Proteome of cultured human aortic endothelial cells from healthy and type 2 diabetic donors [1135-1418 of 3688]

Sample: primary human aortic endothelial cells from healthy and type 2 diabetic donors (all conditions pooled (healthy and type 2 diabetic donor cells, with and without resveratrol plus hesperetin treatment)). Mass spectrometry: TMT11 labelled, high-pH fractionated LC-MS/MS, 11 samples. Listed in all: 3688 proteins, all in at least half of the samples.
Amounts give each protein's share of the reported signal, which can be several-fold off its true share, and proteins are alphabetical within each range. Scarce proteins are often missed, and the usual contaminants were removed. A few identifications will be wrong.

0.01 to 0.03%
gene	protein_id	name
ADAM10	O14672	Disintegrin and metalloproteinase domain-containing protein 10
ADRM1	Q16186	Proteasomal ubiquitin receptor ADRM1
AFAP1L1	Q8TED9	Actin filament-associated protein 1-like 1
AIF1L	Q9BQI0	Allograft inflammatory factor 1-like
AIFM1	O95831	Apoptosis-inducing factor 1, mitochondrial
AIMP2	Q13155	Aminoacyl tRNA synthase complex-interacting multifunctional protein 2
AP1M1	Q9BXS5	AP-1 complex subunit mu-1
AP2A2	O94973	AP-2 complex subunit alpha-2
ARHGEF2	Q92974	Rho guanine nucleotide exchange factor 2
ARPC1A	Q92747	Actin-related protein 2/3 complex subunit 1A
ARPP19	P56211	cAMP-regulated phosphoprotein 19
ARVCF	O00192	Splicing regulator ARVCF
ATOX1	O00244	Copper transport protein ATOX1
ATP5F1D	P30049	ATP synthase F(1) complex subunit delta, mitochondrial
ATP6V1G1	O75348	V-type proton ATPase subunit G 1
ATXN2L	Q8WWM7	Ataxin-2-like protein
BAG3	O95817	BAG family molecular chaperone regulator 3
BCAT1	P54687	Branched-chain-amino-acid aminotransferase, cytosolic
BCAT2	O15382	Branched-chain-amino-acid aminotransferase, mitochondrial
BGN	P21810	Biglycan
BLVRA	P53004	Biliverdin reductase A
CAB39	Q9Y376	Calcium-binding protein 39
CALCRL	Q16602	Calcitonin gene-related peptide type 1 receptor
CAVIN3	Q969G5	Caveolae-associated protein 3
CBX1	P83916	Chromobox protein homolog 1
CCDC124	Q96CT7	Coiled-coil domain-containing protein 124
CCDC47	Q96A33	PAT complex subunit CCDC47
CD34	P28906	Hematopoietic progenitor cell antigen CD34
CD55	P08174	Complement decay-accelerating factor
CDH13	P55290	Cadherin-13
CDK5RAP3	Q96JB5	CDK5 regulatory subunit-associated protein 3
CHID1	Q9BWS9	Chitinase domain-containing protein 1
CHP1	Q99653	Calcineurin B homologous protein 1
CMBL	Q96DG6	Carboxymethylenebutenolidase homolog
COL18A1	P39060	Collagen alpha-1(XVIII) chain
COPS4	Q9BT78	COP9 signalosome complex subunit 4
CPSF6	Q16630	Cleavage and polyadenylation specificity factor subunit 6
CRTAP	O75718	Cartilage-associated protein
CRYZ	Q08257	Quinone oxidoreductase
CSNK2A2	P19784	Casein kinase II subunit alpha'
CTBP1	Q13363	C-terminal-binding protein 1
CTSZ	Q9UBR2	Cathepsin Z
DAZAP1	Q96EP5	DAZ-associated protein 1
DCTN3	O75935	Dynactin subunit 3
DHCR24	Q15392	Delta(24)-sterol reductase
DHCR7	Q9UBM7	7-dehydrocholesterol reductase
DHRS4	Q9BTZ2	Dehydrogenase/reductase SDR family member 4
DIABLO	Q9NR28	Diablo IAP-binding mitochondrial protein
DNAJA1	P31689	DnaJ homolog subfamily A member 1
DNAJC7	Q99615	DnaJ homolog subfamily C member 7
DRG1	Q9Y295	Developmentally-regulated GTP-binding protein 1
DTYMK	P23919	Thymidylate kinase
DYNC1LI1	Q9Y6G9	Cytoplasmic dynein 1 light intermediate chain 1
ECI2	O75521	Enoyl-CoA delta isomerase 2
ECPAS	Q5VYK3	Proteasome adapter and scaffold protein ECM29
EIF2A	Q9BY44	Eukaryotic translation initiation factor 2A
EIF3M	Q7L2H7	Eukaryotic translation initiation factor 3 subunit M
EIF4A3	P38919	Eukaryotic initiation factor 4A-III
EIF4E	P06730	Eukaryotic translation initiation factor 4E
EPHX1	P07099	Epoxide hydrolase 1
ESYT2	A0FGR8	Extended synaptotagmin-2
FAM107B	Q9H098	Protein FAM107B
FAM120A	Q9NZB2	Constitutive coactivator of PPAR-gamma-like protein 1
FAM98A	Q8NCA5	Protein FAM98A
FAU	P62861	Ubiquitin-like FUBI-ribosomal protein eS30 fusion protein
FHL3	Q13643	Four and a half LIM domains protein 3
FHOD1	Q9Y613	FH1/FH2 domain-containing protein 1
FIS1	Q9Y3D6	Mitochondrial fission 1 protein
FLOT2	Q14254	Flotillin-2
FMNL3	Q8IVF7	Formin-like protein 3
G3BP1	Q13283	Ras GTPase-activating protein-binding protein 1
GAA	P10253	Lysosomal alpha-glucosidase
GET3	O43681	ATPase GET3
GFUS	Q13630	GDP-L-fucose synthase
GMPR2	Q9P2T1	GMP reductase 2
GPS1	Q13098	COP9 signalosome complex subunit 1
GRB2	P62993	Growth factor receptor-bound protein 2
GYG1	P46976	Glycogenin-1
HCFC1	P51610	Host cell factor 1
HDAC1	Q13547	Histone deacetylase 1
HMGCL	P35914	Hydroxymethylglutaryl-CoA lyase, mitochondrial
HMOX1	P09601	Heme oxygenase 1
HNRNPUL1	Q9BUJ2	Heterogeneous nuclear ribonucleoprotein U-like protein 1
HPCAL1/HPCA	P37235	Hippocalcin-like protein 1
HSDL2	Q6YN16	Hydroxysteroid dehydrogenase-like protein 2
IDE	P14735	Insulin-degrading enzyme
IDH3B	O43837	Isocitrate dehydrogenase [NAD] subunit beta, mitochondrial
IL6ST	P40189	Interleukin-6 receptor subunit beta
LPCAT2	Q7L5N7	Lysophosphatidylcholine acyltransferase 2
LPP	Q93052	Lipoma-preferred partner
LRRC8C	Q8TDW0	Volume-regulated anion channel subunit LRRC8C
LUZP1	Q86V48	Leucine zipper protein 1
LXN	Q9BS40	Latexin
MBOAT7	Q96N66	Membrane-bound acylglycerophosphatidylinositol O-acyltransferase MBOAT7
MCM5	P33992	DNA replication licensing factor MCM5
MRPL11	Q9Y3B7	Large ribosomal subunit protein uL11m
MRPS22	P82650	Small ribosomal subunit protein mS22
MYO5A	Q9Y4I1	Unconventional myosin-Va
NAA50	Q9GZZ1	N-alpha-acetyltransferase 50
NAXE	Q8NCW5	NAD(P)H-hydrate epimerase
NHERF2	Q15599	Na(+)/H(+) exchange regulatory cofactor NHE-RF2
NOS3	P29474	Nitric oxide synthase 3
NPC2	P61916	NPC intracellular cholesterol transporter 2
NRP1	O14786	Neuropilin-1
NUDT4	Q9NZJ9	Diphosphoinositol polyphosphate phosphohydrolase 2
NUDT5	Q9UKK9	ADP-sugar pyrophosphatase
NUP205	Q92621	Nuclear pore complex protein Nup205
OCIAD2	Q56VL3	OCIA domain-containing protein 2
OPTN	Q96CV9	Optineurin
PAPSS1	O43252	Bifunctional 3'-phosphoadenosine 5'-phosphosulfate synthase 1
PARVA	Q9NVD7	Alpha-parvin
PAWR	Q96IZ0	PRKC apoptosis WT1 regulator protein
PCDH1	Q08174	Protocadherin-1
PCNP	Q8WW12	PEST proteolytic signal-containing nuclear protein
PDLIM4	P50479	PDZ and LIM domain protein 4
PFAS	O15067	Phosphoribosylformylglycinamidine synthase
PFDN1	O60925	Prefoldin subunit 1
PGM1	P36871	Phosphoglucomutase-1
PLAA	Q9Y263	Phospholipase A-2-activating protein
PLCG1	P19174	1-phosphatidylinositol 4,5-bisphosphate phosphodiesterase gamma-1
PLPBP	O94903	Pyridoxal phosphate homeostasis protein
PMM2	O15305	Phosphomannomutase 2
PMPCA	Q10713	Mitochondrial-processing peptidase subunit alpha
PNPT1	Q8TCS8	Polyribonucleotide nucleotidyltransferase 1, mitochondrial
PPM1G	O15355	Protein phosphatase 1G
PPP1CB	P62140	Serine/threonine-protein phosphatase PP1-beta catalytic subunit
PPP3CA	Q08209	Protein phosphatase 3 catalytic subunit alpha
PPP6C	O00743	Serine/threonine-protein phosphatase 6 catalytic subunit
PRPF40A	O75400	Pre-mRNA-processing factor 40 homolog A
PRPF6	O94906	Pre-mRNA-processing factor 6
PSMB2	P49721	Proteasome subunit beta type-2
PSMD14	O00487	26S proteasome non-ATPase regulatory subunit 14
PSPC1	Q8WXF1	Paraspeckle component 1
PTK2	Q05397	Focal adhesion kinase 1
PTPA	Q15257	Serine/threonine-protein phosphatase 2A activator
PTTG1IP	P53801	Pituitary tumor-transforming gene 1 protein-interacting protein
RAD50	Q92878	DNA repair protein RAD50
RAP1GDS1	P52306	Rap1 GTPase-GDP dissociation stimulator 1
RAP2B	P61225	Ras-related protein Rap-2b
RBM14	Q96PK6	RNA-binding protein 14
RBM25	P49756	RNA-binding protein 25
RETSAT	Q6NUM9	All-trans-retinol 13,14-reductase
RNF213	Q63HN8	E3 ubiquitin-protein ligase RNF213
RPL38	P63173	Large ribosomal subunit protein eL38
RRAS2	P62070	Ras-related protein R-Ras2
RSL1D1	O76021	Ribosomal L1 domain-containing protein 1
RSU1	Q15404	Ras suppressor protein 1
S100A16	Q96FQ6	Protein S100-A16
SACM1L	Q9NTJ5	Phosphatidylinositol-3-phosphatase SAC1
SCFD1	Q8WVM8	Sec1 family domain-containing protein 1
SDCBP	O00560	Syntenin-1
SDF4	Q9BRK5	45 kDa calcium-binding protein
SF1	Q15637	Splicing factor 1
SHANK3	Q9BYB0	SH3 and multiple ankyrin repeat domains protein 3
SKP1	P63208	S-phase kinase-associated protein 1
SMS	P52788	Spermine synthase
SNAP23	O00161	Synaptosomal-associated protein 23
SNRPD3	P62318	Small nuclear ribonucleoprotein Sm D3
SNRPE	P62304	Small nuclear ribonucleoprotein E
SNTB2	Q13425	Beta-2-syntrophin
SNX1	Q13596	Sorting nexin-1
SRM	P19623	Spermidine synthase
SRP54	P61011	Signal recognition particle subunit SRP54
SRRM2	Q9UQ35	Serine/arginine repetitive matrix protein 2
SRSF4	Q08170	Serine/arginine-rich splicing factor 4
SSR3	Q9UNL2	Translocon-associated protein subunit gamma
STT3B	Q8TCJ2	Dolichyl-diphosphooligosaccharide--protein glycosyltransferase subunit STT3B
STX7	O15400	Syntaxin-7
SULT1B1	O43704	Sulfotransferase 1B1
SUMO3/SUMO4	P55854	Small ubiquitin-related modifier 3
SYNPO	Q8N3V7	Synaptopodin
TBCB	Q99426	Tubulin-folding cofactor B
TGFBR2	P37173	TGF-beta receptor type-2
TMEM214	Q6NUQ4	Transmembrane protein 214
TRAP1	Q12931	Heat shock protein 75 kDa, mitochondrial
TRIOBP	Q9H2D6	TRIO and F-actin-binding protein
TTN	Q8WZ42	Titin
TUBA1C	Q9BQE3	Tubulin alpha-1C chain
TUBB3	Q13509	Tubulin beta-3 chain
TXNDC17	Q9BRA2	Thioredoxin domain-containing protein 17
TXNL1	O43396	Thioredoxin-like protein 1
U2AF1	Q01081	Splicing factor U2AF 35 kDa subunit
UBR4	Q5T4S7	E3 ubiquitin-protein ligase UBR4
UBXN1	Q04323	UBX domain-containing protein 1
UROD	P06132	Uroporphyrinogen decarboxylase
VBP1	P61758	Prefoldin subunit 3
WASF2	Q9Y6W5	Actin-binding protein WASF2
WFS1	O76024	Wolframin
YES1	P07947	Tyrosine-protein kinase Yes
YKT6	O15498	Synaptobrevin homolog YKT6
ZC3H15	Q8WU90	Zinc finger CCCH domain-containing protein 15
ZMPSTE24	O75844	CAAX prenyl protease 1 homolog

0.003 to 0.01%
gene_name	accession	protein_name
AAK1	Q2M2I8	AP2-associated protein kinase 1
ABCF2	Q9UG63	ATP-binding cassette sub-family F member 2
ACAD9	Q9H845	Complex I assembly factor ACAD9, mitochondrial
ACADM	P11310	Medium-chain specific acyl-CoA dehydrogenase, mitochondrial
BZW2	Q9Y6E2	eIF5-mimic protein 1
CASP3	P42574	Caspase-3
CCDC50	Q8IVM0	Coiled-coil domain-containing protein 50
CD151	P48509	CD151 antigen
CD2AP	Q9Y5K6	CD2-associated protein
CHORDC1	Q9UHD1	Cysteine and histidine-rich domain-containing protein 1
CIAPIN1	Q6FI81	Anamorsin
COPS2	P61201	COP9 signalosome complex subunit 2
CSK	P41240	Tyrosine-protein kinase CSK
CUL3	Q13618	Cullin-3
CYP51A1	Q16850	Lanosterol 14-alpha demethylase
DDX23	Q9BUQ8	Probable ATP-dependent RNA helicase DDX23
DIAPH2	O60879	Protein diaphanous homolog 2
DNAJC10	Q8IXB1	DnaJ homolog subfamily C member 10
DNAJC9	Q8WXX5	DnaJ homolog subfamily C member 9
EIF5	P55010	Eukaryotic translation initiation factor 5
ELOC	Q15369	Elongin-C
ERH	P84090	Enhancer of rudimentary homolog
EWSR1	Q01844	RNA-binding protein EWS
EXOC4	Q96A65	Exocyst complex component 4
FAHD1	Q6P587	Oxaloacetate tautomerase FAHD1, mitochondrial
GALNT2	Q10471	Polypeptide N-acetylgalactosaminyltransferase 2
GALNT7	Q86SF2	N-acetylgalactosaminyltransferase 7
GIMAP1	Q8WWP7	GTPase IMAP family member 1
GLB1	P16278	Beta-galactosidase
GNG12	Q9UBI6	Guanine nucleotide-binding protein G(I)/G(S)/G(O) subunit gamma-12
GOLGA4	Q13439	Golgin subfamily A member 4
HNRNPUL2	Q1KMD3	Heterogeneous nuclear ribonucleoprotein U-like protein 2
IDI1	Q13907	Isopentenyl-diphosphate Delta-isomerase 1
JAK1	P23458	Tyrosine-protein kinase JAK1
KPNA2	P52292	Importin subunit alpha-1
KPNA6	O60684	Importin subunit alpha-7
MAGT1	Q9H0U3	Dolichyl-diphosphooligosaccharide--protein glycosyltransferase subunit MAGT1
MAP1S	Q66K74	Microtubule-associated protein 1S
MAPK3	P27361	Mitogen-activated protein kinase 3
MAT2B	Q9NZL9	Methionine adenosyltransferase 2 subunit beta
MBNL1	Q9NR56	Muscleblind-like protein 1
MCM2	P49736	DNA replication licensing factor MCM2
MCM4	P33991	DNA replication licensing factor MCM4
MCM7	P33993	DNA replication licensing factor MCM7
MMAB	Q96EY8	Corrinoid adenosyltransferase MMAB
MTAP	Q13126	S-methyl-5'-thioadenosine phosphorylase
MXRA7	P84157	Matrix-remodeling-associated protein 7
NAV1	Q8NEY1	Neuron navigator 1
NDUFS3	O75489	NADH dehydrogenase [ubiquinone] iron-sulfur protein 3, mitochondrial
NIPSNAP2	O75323	Protein NipSnap homolog 2
NIPSNAP3A	Q9UFN0	Protein NipSnap homolog 3A
NOP56	O00567	Nucleolar protein 56
NSUN2	Q08J23	RNA cytosine C(5)-methyltransferase NSUN2
NUDCD3	Q8IVD9	NudC domain-containing protein 3
OAT	P04181	Ornithine aminotransferase, mitochondrial
P3H3	Q8IVL6	Prolyl 3-hydroxylase 3
PARP1	P09874	Poly [ADP-ribose] polymerase 1
PDCD4	Q53EL6	Programmed cell death protein 4
PFDN5	Q99471	Prefoldin subunit 5
PGAM5	Q96HS1	Serine/threonine-protein phosphatase PGAM5, mitochondrial
PLBD2	Q8NHP8	Putative phospholipase B-like 2
PMPCB	O75439	Mitochondrial-processing peptidase subunit beta
PON2	Q15165	Serum paraoxonase/arylesterase 2
PRRC2C	Q9Y520	Protein PRRC2C
PTPN11	Q06124	Tyrosine-protein phosphatase non-receptor type 11
PXN	P49023	Paxillin
RAB8A	P61006	Ras-related protein Rab-8A
RALB	P11234	Ras-related protein Ral-B
RBM12	Q9NTZ6	RNA-binding protein 12
RHOG	P84095	Rho-related GTP-binding protein RhoG
SCRN1	Q12765	Secernin-1
SEC61A1	P61619	Protein transport protein Sec61 subunit alpha isoform 1
SLC38A2	Q96QD8	Sodium-coupled neutral amino acid symporter 2
SNU13	P55769	NHP2-like protein 1
SNX9	Q9Y5X1	Sorting nexin-9
SRSF6	Q13247	Serine/arginine-rich splicing factor 6
STAU1	O95793	Double-stranded RNA-binding protein Staufen homolog 1
SYNE1	Q8NF91	Nesprin-1
TACC1	O75410	Transforming acidic coiled-coil-containing protein 1
TCERG1	O14776	Transcription elongation regulator 1
THOP1	P52888	Thimet oligopeptidase
TIPRL	O75663	TIP41-like protein
TM9SF3	Q9HD45	Transmembrane 9 superfamily member 3
TMA7	Q9Y2S6	Translation machinery-associated protein 7
TMEM30A	Q9NV96	Cell cycle control protein 50A
TOM1	O60784	Target of Myb1 membrane trafficking protein
TRAPPC3	O43617	Trafficking protein particle complex subunit 3
TSPO	P30536	Translocator protein
UAP1L1	Q3KQV9	UDP-N-acetylhexosamine pyrophosphorylase-like protein 1
UBXN4	Q92575	UBX domain-containing protein 4
UFC1	Q9Y3C8	Ubiquitin-fold modifier-conjugating enzyme 1
ZZEF1	O43149	Zinc finger ZZ-type and EF-hand domain-containing protein 1